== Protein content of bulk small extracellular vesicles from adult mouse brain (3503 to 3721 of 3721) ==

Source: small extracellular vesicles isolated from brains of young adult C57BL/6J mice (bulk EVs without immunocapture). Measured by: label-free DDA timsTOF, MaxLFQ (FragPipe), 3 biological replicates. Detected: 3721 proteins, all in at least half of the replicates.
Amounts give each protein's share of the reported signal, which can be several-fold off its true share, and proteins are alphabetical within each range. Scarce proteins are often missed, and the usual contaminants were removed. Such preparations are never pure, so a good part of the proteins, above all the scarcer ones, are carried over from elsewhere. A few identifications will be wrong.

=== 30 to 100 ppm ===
Abl2 [Q4JIM5]; Akr1b7 [P21300]; Anapc2 [Q8BZQ7]; Anapc5 [Q8BTZ4]; Asap2 [Q7SIG6]; Ate1 [Q9Z2A5]; Atp6v0a4 [Q920R6]; Baiap3 [Q80TT2]; Casc3 [Q8K3W3]; Ces1c [P23953]; Clvs2 [Q8BG92]; Cntnap5a [Q0V8T9]; Coq9 [Q8K1Z0]; Cyth4 [Q80YW0]; Dnajb6 [O54946]; Dnajc7 [Q9QYI3]; Doc2a [Q7TNF0]; Dop1b [Q3UHQ6]; Fzd2 [Q9JIP6]; Gabrg1 [Q9R0Y8]; Gas2 [P11862].
Gclm [O09172]; Gfra1 [P97785]; Glmn [Q8BZM1]; Gucy1a1 [Q9ERL9]; Haghl [Q9DB32]; Hnrnpa3 [Q8BG05]; Ildr2 [B5TVM2]; Itch [Q8C863]; Kcnn3 [P58391]; Ly75 [Q60767]; Mcu [Q3UMR5]; Mrpl45 [Q9D0Q7]; Mrps34 [Q9JIK9]; Mtnd5 [P03921]; Naa50 [Q6PGB6]; Ndufa12 [Q7TMF3]; Nlgn2 [Q69ZK9]; Nmt2 [O70311]; Nrbp1 [Q99J45]; P4ha1 [Q60715]; Pank4 [Q80YV4].
Paqr6 [Q6TCG5]; Pfdn5 [Q9WU28]; Pld1 [Q9Z280]; Ppp1r9b [Q6R891]; Psme4 [Q5SSW2]; Ptma [P26350]; Rab30 [Q923S9]; Rab33b [O35963]; Rhot1 [Q8BG51]; Rpl29 [P47915]; Septin10 [Q8C650]; Sin3a [Q60520]; Slc15a4 [Q91W98]; Spryd7 [Q3TFQ1]; Stoml2 [Q99JB2]; Tbc1d9b [Q5SVR0]; Tlcd3b [Q7TNV1]; Ubqln1 [Q8R317]; Vapb [Q9QY76].

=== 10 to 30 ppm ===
Abhd8 [Q8R0P8]; Adap2 [Q8R2V5]; Ago2 [Q8CJG0]; Ajm1 [A2AJA9]; Alox12 [P39655]; Anapc7 [Q9WVM3]; Ap3m1 [Q9JKC8]; Apbb1ip [Q8R5A3]; Apex1 [P28352]; Arhgef25 [Q9CWR0]; Armt1 [A6H630]; As3mt [Q91WU5]; Aspscr1 [Q8VBT9]; Atat1 [Q8K341]; B4galt6 [Q9WVK5]; Babam2 [Q8K3W0]; Cad [B2RQC6]; Calhm2 [Q8VEC4]; Cavin1 [O54724].
Cbln2 [Q8BGU2]; Ccdc177 [Q3UHB8]; Cdk18 [Q04899]; Cert1 [Q9EQG9]; Clip2 [Q9Z0H8]; Cntn3 [Q07409]; Cope [O89079]; Copg1 [Q9QZE5]; Csnk1e [Q9JMK2]; Cyp2d26 [Q8CIM7]; Dctn5 [Q9QZB9]; Ddx5 [Q61656]; Dgkg [Q91WG7]; Dhrs7 [Q9CXR1]; Dhx15 [O35286]; Dlgap4 [B1AZP2]; Dolpp1 [Q9JMF7]; Eea1 [Q8BL66]; Eef1e1 [Q9D1M4].
Eepd1 [Q3TGW2]; Eif3h [Q91WK2]; Eif4g2 [Q62448]; Epb41l5 [Q8BGS1]; Erh [P84089]; Ero1b [Q8R2E9]; Etfa [Q99LC5]; Fgf1 [P61148]; Fn1 [P11276]; Focad [A2AKG8]; Galk1 [Q9R0N0]; Hars2 [Q99KK9]; Hdlbp [Q8VDJ3]; Hnrnpc [Q9Z204]; Hnrnpd [Q60668]; Hnrnpf [Q9Z2X1]; Hnrnpm [Q9D0E1]; Iars2 [Q8BIJ6]; Igsf9b [E9PZ19].
Inpp5k [Q8C5L6]; Kcnd1 [Q03719]; Kcnip3 [Q9QXT8]; Kif5a [P33175]; Lama5 [Q61001]; Lims1 [Q99JW4]; Lrrc8d [Q8BGR2]; Ltn1 [Q6A009]; Luc7l [Q9CYI4]; Lztr1 [Q9CQ33]; Macrod2 [Q3UYG8]; Memo1 [Q91VH6]; Mios [Q8VE19]; Mms19 [Q9D071]; Mpp1 [P70290]; Mrpl10 [Q3TBW2]; Mrpl18 [Q9CQL5]; Mtm1 [Q9Z2C5]; Ndel1 [Q9ERR1].
Ndfip1 [Q8R0W6]; Ndufs1 [Q91VD9]; Nif3l1 [Q9EQ80]; Nlgn4l [B0F2B4]; Nmbr [O54799]; Nova2 [A0A1W2P872]; Nup155 [Q99P88]; Nwd2 [Q6P5U7]; Ogfr [Q99PG2]; Os9 [Q8K2C7]; Pcdha4 [O88689]; Pigl [Q5SX19]; Pik3r4 [Q8VD65]; Pla2g12a [Q9EPR2]; Plek [Q9JHK5]; Plin3 [Q9DBG5]; Plscr2 [Q9DCW2]; Poglut3 [G5E897]; Polr2e [Q80UW8].
Polr2i [P60898]; Pomk [Q3TUA9]; Ppp2r2c [Q8BG02]; Prkaa1 [Q5EG47]; Q91V76 (Ester hydrolase C11orf54 homolog); Rabep1 [O35551]; Rabl3 [Q9D4V7]; Rce1 [P57791]; Reep1 [Q8BGH4]; Rgs12 [Q8CGE9]; Rhbdf1 [Q6PIX5]; Rin1 [Q921Q7]; Rundc3a [O08576]; Rusf1 [Q91W34]; Samd4b [Q80XS6]; Sema6d [Q76KF0]; Sh3gl1 [Q62419]; Slc27a2 [O35488]; Slc30a10 [Q3UVU3].
Slc47a1 [Q8K0H1]; Slc4a7 [Q8BTY2]; Smyd5 [Q3TYX3]; Snx18 [Q91ZR2]; Spred2 [Q924S7]; Sptlc1 [O35704]; Srp54 [P14576]; Srpk1 [O70551]; Ston2 [Q8BZ60]; Stx6 [Q9JKK1]; Syt4 [P40749]; Syt9 [Q9R0N9]; Tax1bp3 [Q9DBG9]; Tbc1d14 [Q8CGA2]; Tbc1d15 [Q9CXF4]; Tbk1 [Q9WUN2]; Tesc [Q9JKL5]; Tgm2 [P21981]; Tm6sf1 [P58749].
Tnpo1 [Q8BFY9]; Trhde [Q8K093]; Trim32 [Q8CH72]; Trip12 [G5E870]; Ttc3 [O88196]; Ttl [P38585]; Tubgcp3 [P58854]; Ubac2 [Q8R1K1]; Ulk3 [Q3U3Q1]; Unc5a [Q8K1S4]; Usp4 [P35123]; Wasl [Q91YD9]; Wdr41 [Q3UDP0]; Wwp2 [Q9DBH0]; Zwint [Q9CQU5].

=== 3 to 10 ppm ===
Ahi1 [Q8K3E5]; Cspg4 [Q8VHY0]; Eml2 [Q7TNG5]; Gstk1 [Q9DCM2]; Mindy1 [Q76LS9]; Pcnx1 [Q9QYC1]; Scn5a [Q9JJV9]; Sestd1 [Q80UK0]; Sgtb [Q8VD33]; Tanc1 [Q0VGY8].